== YAP1, Yes1 associated transcriptional regulator in Sus scrofa ==

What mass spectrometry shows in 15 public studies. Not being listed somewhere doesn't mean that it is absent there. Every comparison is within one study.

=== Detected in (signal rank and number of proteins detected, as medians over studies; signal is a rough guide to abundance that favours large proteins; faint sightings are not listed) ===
* IPEC-J2 cells: #350 of 2000 (1 study)
* lung: #470 of 2800 (2 studies, 400 to 550)
* IPEC-J2 cells (Sus scrofa with Salmonella enterica): #470 of 2100 (1 study)
* skeletal muscle: #450 of 780 (1 study)
* lung lower lobe: #1200 of 3200 (1 study)
* liver: #1600 of 5600 (1 study)
* heart left ventricle: #1300 of 3500 (1 study)
* lung upper lobe: #1200 of 2900 (1 study)
* pancreatic ductal organoids: #2300 of 8300 (1 study)
* lung: #1900 of 4200 (2 studies, 950 to 2800)
* anterior pituitary cells: #2600 of 6400 (1 study)
* longissimus dorsi muscle: #2400 of 5100 (1 study)
* pancreas: #2800 of 6500 (2 studies, 1700 to 3900)
* skeletal muscle: #2100 of 3000 (1 study)